Candida albicans BLP1 – Blood-induced peptide 1

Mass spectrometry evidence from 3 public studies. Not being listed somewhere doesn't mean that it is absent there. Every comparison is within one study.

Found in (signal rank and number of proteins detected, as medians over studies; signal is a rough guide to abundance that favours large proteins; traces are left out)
cultured cells  rank 1500 of 3400 (2 studies, 560 to 2500)
bone marrow-derived macrophages (Mus musculus with Candida albicans)  rank 3900 of 9300 (1 study)

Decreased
Spider medium vs YNB minimal medium [Candida albicans SC5314 cells]: 2.6-fold (n=4)